PP_2550 Probable transcriptional regulatory protein PP_2550, Pseudomonas putida

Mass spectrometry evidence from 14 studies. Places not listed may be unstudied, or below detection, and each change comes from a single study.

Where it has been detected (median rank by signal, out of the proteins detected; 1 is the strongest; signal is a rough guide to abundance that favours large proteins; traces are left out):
cultured cells: #1100 of 2000 (13 studies, middle half 880 to 1200)

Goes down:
Pseudomonas putida KT2440 wild-type strain cultures; acetate vs glucose as carbon source: 6.3× (n=3)
Pseudomonas putida KT2440 CRISPRi strains engineered for isoprenol production; CRISPRi PP_0368+PP_0751+PP_4189 vs control strain: 1.6× (n=3)
Pseudomonas putida KT2440 CRISPRi strains engineered for isoprenol production; CRISPRi PP_0812+PP_0813 vs control strain: 1.6× (n=3)
genome-reduced Pseudomonas putida KT2440 SEM1.4 cells grown on acetate minimal medium; acetate-evolved clone vs parental strain, both grown in 100 mM acetate: 7.1× (n=4)